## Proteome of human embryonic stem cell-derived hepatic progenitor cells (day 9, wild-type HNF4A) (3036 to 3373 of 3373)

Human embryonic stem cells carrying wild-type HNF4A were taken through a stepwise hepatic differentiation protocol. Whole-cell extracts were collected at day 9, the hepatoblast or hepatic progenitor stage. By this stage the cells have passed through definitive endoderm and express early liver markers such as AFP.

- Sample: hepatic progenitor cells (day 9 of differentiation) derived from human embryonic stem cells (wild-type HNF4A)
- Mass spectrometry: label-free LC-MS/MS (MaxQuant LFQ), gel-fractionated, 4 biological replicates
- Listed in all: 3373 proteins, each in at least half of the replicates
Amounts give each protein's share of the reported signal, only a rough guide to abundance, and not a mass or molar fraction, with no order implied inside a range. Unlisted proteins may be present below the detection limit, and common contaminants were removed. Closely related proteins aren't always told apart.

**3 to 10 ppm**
- AADAT, Kynurenine/alpha-aminoadipate aminotransferase, mitochondrial
- ABCC5, ATP-binding cassette sub-family C member 5
- ACOX3, Peroxisomal acyl-coenzyme A oxidase 3
- AGPAT4, 1-acyl-sn-glycerol-3-phosphate acyltransferase delta
- AIF1L, Allograft inflammatory factor 1-like
- ALG2, Alpha-1,3/1,6-mannosyltransferase ALG2
- ALS2, Alsin
- ANAPC10, Anaphase-promoting complex subunit 10
- ANKMY2, Ankyrin repeat and MYND domain-containing protein 2
- ANKRD20A12P/ANKRD20A8P/ANKRD20A3P/…, Putative ankyrin repeat domain-containing protein 20A12 pseudogene
- AP1G2, AP-1 complex subunit gamma-like 2
- AP5S1, AP-5 complex subunit sigma-1
- APOL2, Apolipoprotein L2
- ARHGEF1, Rho guanine nucleotide exchange factor 1
- ARHGEF7, Rho guanine nucleotide exchange factor 7
- ARID1B, AT-rich interactive domain-containing protein 1B
- ARPIN, Arpin
- AS3MT, Arsenite methyltransferase
- ATAD3A/ATAD3B, ATPase family AAA domain-containing protein 3A
- ATG5, Autophagy protein 5
- ATM, Serine-protein kinase ATM
- ATP5MJ, ATP synthase F(0) complex subunit j, mitochondrial
- ATRN, Attractin
- AUP1, Lipid droplet-regulating VLDL assembly factor AUP1
- B2M, Beta-2-microglobulin
- BAD, Bcl2-associated agonist of cell death
- BCAP29, B-cell receptor-associated protein 29
- BCL2L13, Bcl-2-like protein 13
- BCL9, B-cell CLL/lymphoma 9 protein
- BIN3, Bridging integrator 3
- BLTP3B, Bridge-like lipid transfer protein family member 3B
- CALML4, Calmodulin-like protein 4
- CCKBR, Gastrin/cholecystokinin type B receptor
- CDC5L, Cell division cycle 5-like protein
- CDK9, Cyclin-dependent kinase 9
- CENPV, Centromere protein V
- CEP170, Centrosomal protein of 170 kDa
- CEP170B, Centrosomal protein of 170 kDa protein B
- CETN1/CETN2, Centrin-1
- CHAMP1, Chromosome alignment-maintaining phosphoprotein 1
- CHCHD2/CHCHD2P9, Coiled-coil-helix-coiled-coil-helix domain-containing protein 2
- CHMP2B, Charged multivesicular body protein 2b
- CHTOP, Chromatin target of PRMT1 protein
- CLCN2, Chloride channel protein 2
- CNEP1R1, Nuclear envelope phosphatase-regulatory subunit 1
- COL4A1, Collagen alpha-1(IV) chain
- COQ5, 2-methoxy-6-polyprenyl-1,4-benzoquinol methylase, mitochondrial
- CPSF3, Cleavage and polyadenylation specificity factor subunit 3
- CRB3, Protein crumbs homolog 3
- CSRP2, Cysteine and glycine-rich protein 2
- CTBS, Di-N-acetylchitobiase
- CTTNBP2NL, CTTNBP2 N-terminal-like protein
- CUL7, Cullin-7
- CUX1, Protein CASP
- DBT, Lipoamide acyltransferase component of branched-chain alpha-keto acid dehydrogenase complex, mitochondrial
- DCUN1D1, DCN1-like protein 1
- DCUN1D5, DCN1-like protein 5
- DGAT1, Diacylglycerol O-acyltransferase 1
- DIAPH2, Protein diaphanous homolog 2
- DKC1, H/ACA ribonucleoprotein complex subunit DKC1
- EGLN1, Egl nine homolog 1
- EIF2S2, Eukaryotic translation initiation factor 2 subunit 2
- EIF4E2, Eukaryotic translation initiation factor 4E type 2
- EIPR1, EARP and GARP complex-interacting protein 1
- ENDOG, Endonuclease G, mitochondrial
- EP400, E1A-binding protein p400
- EPB41, Protein 4.1
- EXOG, Nuclease EXOG, mitochondrial
- FADS1, Acyl-CoA (8-3)-desaturase
- FAM120A, Constitutive coactivator of PPAR-gamma-like protein 1
- FAM8A1, Protein FAM8A1
- FAM98B, Protein FAM98B
- FECH, Ferrochelatase, mitochondrial
- FEN1, Flap endonuclease 1
- FGFR2, Fibroblast growth factor receptor 2
- FGFR3/FGFR1, Fibroblast growth factor receptor 3
- FHIP2A, FHF complex subunit HOOK interacting protein 2A
- FIGNL2, Fidgetin-like protein 2
- FKBP5, Peptidyl-prolyl cis-trans isomerase FKBP5
- FMO5, Flavin-containing monooxygenase 5
- FXR2, RNA-binding protein FXR2
- GAN, Gigaxonin
- GATAD2A, Transcriptional repressor p66-alpha
- GATC, Glutamyl-tRNA(Gln) amidotransferase subunit C, mitochondrial
- GDPD1, Lysophospholipase D GDPD1
- GPAA1, GPI-anchor transamidase component GPAA1
- GPR107, Protein GPR107
- GPSM1, G-protein-signaling modulator 1
- GSK3A, Glycogen synthase kinase-3 alpha
- GXYLT1, Glucoside xylosyltransferase 1
- GYG2, Glycogenin-2
- HARS2, Histidine--tRNA ligase, mitochondrial
- HEPH, Hephaestin
- HERC4, Probable E3 ubiquitin-protein ligase HERC4
- HMG20A, High mobility group protein 20A
- HPCAL1/HPCA, Hippocalcin-like protein 1
- INTS4, Integrator complex subunit 4
- IPO11, Importin-11
- ITGA2, Integrin alpha-2
- KIAA1217, Sickle tail protein homolog
- KIT, Mast/stem cell growth factor receptor Kit
- LAS1L, Ribosomal biogenesis protein LAS1L
- LEO1, RNA polymerase-associated protein LEO1
- LIN28B, Protein lin-28 homolog B
- LZTFL1, Leucine zipper transcription factor-like protein 1
- MALSU1, Mitochondrial assembly of ribosomal large subunit protein 1
- MAP2K3, Dual specificity mitogen-activated protein kinase kinase 3
- MAP7, Ensconsin
- MAP7D1, MAP7 domain-containing protein 1
- MARCKSL1, MARCKS-related protein
- MARVELD1, MARVEL domain-containing protein 1
- MAT1A, S-adenosylmethionine synthase isoform type-1
- MCMBP, Mini-chromosome maintenance complex-binding protein
- MEAK7, MTOR-associated protein MEAK7
- MED4, Mediator of RNA polymerase II transcription subunit 4
- MFSD1, Lysosomal dipeptide transporter MFSD1
- MLST8, Target of rapamycin complex subunit LST8
- MLYCD, Malonyl-CoA decarboxylase, mitochondrial
- MRPL30, Large ribosomal subunit protein uL30m
- MRPS18A, Large ribosomal subunit protein mL66
- MRPS21, Small ribosomal subunit protein bS21m
- MRPS5, Small ribosomal subunit protein uS5m
- MTARC1, Mitochondrial amidoxime-reducing component 1
- MTFP1, Mitochondrial fission process protein 1
- MTHFD1L, Monofunctional C1-tetrahydrofolate synthase, mitochondrial
- MYO1C, Unconventional myosin-Ic
- NAA25, N-alpha-acetyltransferase 25, NatB auxiliary subunit
- NAA30, N-alpha-acetyltransferase 30
- NAXD, ATP-dependent (S)-NAD(P)H-hydrate dehydratase
- NCOA2, Nuclear receptor coactivator 2
- NCOR2, Nuclear receptor corepressor 2
- NDUFA7, NADH dehydrogenase [ubiquinone] 1 alpha subcomplex subunit 7
- NDUFB1, NADH dehydrogenase [ubiquinone] 1 beta subcomplex subunit 1
- NDUFB7, NADH dehydrogenase [ubiquinone] 1 beta subcomplex subunit 7
- NENF, Neudesin
- NFKB2, Nuclear factor NF-kappa-B p100 subunit
- NHLRC3, NHL repeat-containing protein 3
- NOP58, Nucleolar protein 58
- NR2C2AP, Nuclear receptor 2C2-associated protein
- NSUN4, 5-cytosine rRNA methyltransferase NSUN4
- NUP37, Nucleoporin Nup37
- OXA1L, Mitochondrial inner membrane protein OXA1L
- PAH, Phenylalanine-4-hydroxylase
- PDP1, [Pyruvate dehydrogenase [acetyl-transferring]]-phosphatase 1, mitochondrial
- PIK3R4, Phosphoinositide 3-kinase regulatory subunit 4
- PIP4P1, Type 1 phosphatidylinositol 4,5-bisphosphate 4-phosphatase
- PNPO, Pyridoxine-5'-phosphate oxidase
- POLDIP3, Polymerase delta-interacting protein 3
- POLR1D, DNA-directed RNA polymerases I and III subunit RPAC2
- POLR2J2/POLR2J/POLR2J3, DNA-directed RNA polymerase II subunit RPB11-b1
- POLR2K, DNA-directed RNA polymerases I, II, and III subunit RPABC4
- PPCDC, Phosphopantothenoylcysteine decarboxylase
- PPM1F, Protein phosphatase 1F
- PPP4R1, Serine/threonine-protein phosphatase 4 regulatory subunit 1
- PPP4R3A, Serine/threonine-protein phosphatase 4 regulatory subunit 3A
- PPWD1, Peptidylprolyl isomerase domain and WD repeat-containing protein 1
- PRR15, Proline-rich protein 15
- PRTFDC1, Phosphoribosyltransferase domain-containing protein 1
- PRXL2B, Prostamide/prostaglandin F synthase
- PSMG1, Proteasome assembly chaperone 1
- PTBP3, Polypyrimidine tract-binding protein 3
- PTGFRN, Prostaglandin F2 receptor negative regulator
- PTPN13, Tyrosine-protein phosphatase non-receptor type 13
- PTPN14, Tyrosine-protein phosphatase non-receptor type 14
- PTTG1IP, Pituitary tumor-transforming gene 1 protein-interacting protein
- PURB, Transcriptional regulator protein Pur-beta
- PYCR3, Pyrroline-5-carboxylate reductase 3
- RAB29, Ras-related protein Rab-7L1
- RAB34, Ras-related protein Rab-34
- RAB6B, Ras-related protein Rab-6B
- RABL3, Rab-like protein 3
- RAP1A, Ras-related protein Rap-1A
- RBIS, Ribosomal biogenesis factor
- RBM25, RNA-binding protein 25
- RBM39, RNA-binding protein 39
- RFC2, Replication factor C subunit 2
- RHOT1, Mitochondrial Rho GTPase 1
- RINT1, RAD50-interacting protein 1
- RNASEH2A, Ribonuclease H2 subunit A
- RNASEH2C, Ribonuclease H2 subunit C
- RNF170, E3 ubiquitin-protein ligase RNF170
- RPL22L1, Ribosomal protein eL22-like
- RPL36AL/RPL36A, Ribosomal protein eL42-like
- RPS19BP1, Active regulator of SIRT1
- RPS6KA1, Ribosomal protein S6 kinase alpha-1
- RTN2, Reticulon-2
- SCAF4, SR-related and CTD-associated factor 4
- SCAMP4, Secretory carrier-associated membrane protein 4
- SCYL1, N-terminal kinase-like protein
- SELENOW, Selenoprotein W
- SETD1A, Histone-lysine N-methyltransferase SETD1A
- SGTB, Small glutamine-rich tetratricopeptide repeat-containing protein beta
- SIRT3, NAD-dependent protein deacetylase sirtuin-3, mitochondrial
- SLC1A1, Excitatory amino acid transporter 3
- SLC29A1, Equilibrative nucleoside transporter 1
- SLC37A3, Sugar phosphate exchanger 3
- SLC7A8, Large neutral amino acids transporter small subunit 2
- SLTM, SAFB-like transcription modulator
- SMARCA1, SWI/SNF-related matrix-associated actin-dependent regulator of chromatin subfamily A member 1
- SNX9, Sorting nexin-9
- SOX17, Transcription factor SOX-17
- SPAG5, Sperm-associated antigen 5
- SPCS1, Signal peptidase complex subunit 1
- SRP72, Signal recognition particle subunit SRP72
- SRSF10, Serine/arginine-rich splicing factor 10
- STX6, Syntaxin-6
- SZRD1, SUZ RNA-binding domain-containing
- TAB3, TGF-beta-activated kinase 1 and MAP3K7-binding protein 3
- TACC2, Transforming acidic coiled-coil-containing protein 2
- TAF4, Transcription initiation factor TFIID subunit 4
- TBC1D5, TBC1 domain family member 5
- TBCE, Tubulin-specific chaperone E
- TCAF1, TRPM8 channel-associated factor 1
- TECPR2, Tectonin beta-propeller repeat-containing protein 2
- TFAM, Transcription factor A, mitochondrial
- TIMM21, Mitochondrial import inner membrane translocase subunit Tim21
- TIMM29, Mitochondrial import inner membrane translocase subunit Tim29
- TJAP1, Tight junction-associated protein 1
- TMC7, Transmembrane channel-like protein 7
- TMEM120A, Transmembrane protein 120A
- TMEM14C, Transmembrane protein 14C
- TMEM259, Membralin
- TMEM38B, Trimeric intracellular cation channel type B
- TMEM63A, Mechanosensitive cation channel TMEM63A
- TMEM63B, Mechanosensitive cation channel TMEM63B
- TMEM70, Transmembrane protein 70, mitochondrial
- TMEM9, Proton-transporting V-type ATPase complex assembly regulator TMEM9
- TRAPPC10, Trafficking protein particle complex subunit 10
- TRIR, Telomerase RNA component interacting RNase
- TRMT5, tRNA (guanine(37)-N(1))-methyltransferase
- TRMT6, tRNA (adenine(58)-N(1))-methyltransferase non-catalytic subunit TRM6
- TUBG2/TUBG1, Tubulin gamma-2 chain
- UBAC2, Ubiquitin-associated domain-containing protein 2
- UBE3A, Ubiquitin-protein ligase E3A
- UNC13B, Protein unc-13 homolog B
- USP15, Ubiquitin carboxyl-terminal hydrolase 15
- USP48, Ubiquitin carboxyl-terminal hydrolase 48
- VMA21, Vacuolar ATPase assembly integral membrane protein VMA21
- WAPL, Wings apart-like protein homolog
- WASH6P, WAS protein family homolog 6
- WDR33, pre-mRNA 3' end processing protein WDR33
- WDR91, WD repeat-containing protein 91
- WIPI1, WD repeat domain phosphoinositide-interacting protein 1
- WLS, Protein wntless homolog
- WNK3, Serine/threonine-protein kinase WNK3
- WWC3, Protein WWC3
- YIPF1, Protein YIPF1
- YTHDF1, YTH domain-containing family protein 1
- ZC3H18, Zinc finger CCCH domain-containing protein 18
- ZNF428, Zinc finger protein 428
- ZRANB2, Zinc finger Ran-binding domain-containing protein 2
- ZW10, Centromere/kinetochore protein zw10 homolog

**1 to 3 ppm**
- ABCB8, Mitochondrial potassium channel ATP-binding subunit
- ABRAXAS2, BRISC complex subunit Abraxas 2
- AGO2, Protein argonaute-2
- AGPAT2, 1-acyl-sn-glycerol-3-phosphate acyltransferase beta
- ANKHD1, Ankyrin repeat and KH domain-containing protein 1
- ANTXR2, Anthrax toxin receptor 2
- ASH2L, Set1/Ash2 histone methyltransferase complex subunit ASH2
- BAZ2A, Bromodomain adjacent to zinc finger domain protein 2A
- BORCS8, BLOC-1-related complex subunit 8
- C5orf22, UPF0489 protein C5orf22
- CCDC12, Coiled-coil domain-containing protein 12
- CCDC93, Coiled-coil domain-containing protein 93
- CD59, CD59 glycoprotein
- CDC73, Parafibromin
- CLASP2, CLIP-associating protein 2
- CLCN5, H(+)/Cl(-) exchange transporter 5
- CLDND1, Claudin domain-containing protein 1
- COMMD7, COMM domain-containing protein 7
- DDX46, Probable ATP-dependent RNA helicase DDX46
- DNASE2, Deoxyribonuclease-2-alpha
- EFNB1, Ephrin-B1
- EPB41L1, Band 4.1-like protein 1
- FZD5, Frizzled-5
- GDE1, Glycerophosphodiester phosphodiesterase 1
- HAAO, 3-hydroxyanthranilate 3,4-dioxygenase
- INTS7, Integrator complex subunit 7
- ISCU, Iron-sulfur cluster assembly enzyme ISCU
- KBTBD11, Kelch repeat and BTB domain-containing protein 11
- KCTD21, BTB/POZ domain-containing protein KCTD21
- LARP4, La-related protein 4
- METTL15, 12S rRNA N(4)-cytidine methyltransferase METTL15
- MIPEP, Mitochondrial intermediate peptidase
- MPHOSPH6, M-phase phosphoprotein 6
- NCAPD2, Condensin complex subunit 1
- NCDN, Neurochondrin
- NDN, Necdin
- NDUFA8, NADH dehydrogenase [ubiquinone] 1 alpha subcomplex subunit 8
- NEK7/NEK6, Serine/threonine-protein kinase Nek7
- NFS1, Cysteine desulfurase
- NME4, Nucleoside diphosphate kinase, mitochondrial
- NMRAL1, NmrA-like family domain-containing protein 1
- PAFAH2, Platelet-activating factor acetylhydrolase 2, cytoplasmic
- PALM3, Paralemmin-3
- PAQR7, Membrane progestin receptor alpha
- PATL1, Protein PAT1 homolog 1
- PDXP, Chronophin
- PELO, Protein pelota homolog
- PHLDB2, Pleckstrin homology-like domain family B member 2
- PKD2, Polycystin-2
- PNPLA6, Patatin-like phospholipase domain-containing protein 6
- PPP1R3D, Protein phosphatase 1 regulatory subunit 3D
- PRMT6, Protein arginine N-methyltransferase 6
- PRPF6, Pre-mRNA-processing factor 6
- PTBP2, Polypyrimidine tract-binding protein 2
- RABL6, Rab-like protein 6
- RANBP9, Ran-binding protein 9
- REEP1, Receptor expression-enhancing protein 1
- RMND1, Required for meiotic nuclear division protein 1 homolog
- RRP9, U3 small nucleolar RNA-interacting protein 2
- RTN4IP1, NAD(P)H oxidoreductase RTN4IP1, mitochondrial
- SDSL, Serine dehydratase-like
- SLAIN2, SLAIN motif-containing protein 2
- SLC22A17, Solute carrier family 22 member 17
- SLC25A44, Solute carrier family 25 member 44
- SLC7A2, Cationic amino acid transporter 2
- SOS1, Son of sevenless homolog 1
- SRPK2, SRSF protein kinase 2
- STEAP2, Metalloreductase STEAP2
- STX18, Syntaxin-18
- SYNGR1, Synaptogyrin-1
- SYVN1, E3 ubiquitin-protein ligase synoviolin
- TDRD7, Tudor domain-containing protein 7
- TMEM51, Transmembrane protein 51
- TMLHE, Trimethyllysine dioxygenase, mitochondrial
- TOM1L2, TOM1-like protein 2
- TRAM1, Translocating chain-associated membrane protein 1
- TRAPPC6A, Trafficking protein particle complex subunit 6A
- TRMT1, tRNA (guanine(26)-N(2))-dimethyltransferase
- TRMT61A, tRNA (adenine(58)-N(1))-methyltransferase catalytic subunit TRMT61A
- TSSC4, U5 small nuclear ribonucleoprotein TSSC4
- TUT4, Terminal uridylyltransferase 4
- TXNL4A, Thioredoxin-like protein 4A
- WDR81, WD repeat-containing protein 81
- ZMYM3, Zinc finger MYM-type protein 3
- ZSWIM8, Zinc finger SWIM domain-containing protein 8

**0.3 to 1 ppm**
- HMGA2, High mobility group protein HMGI-C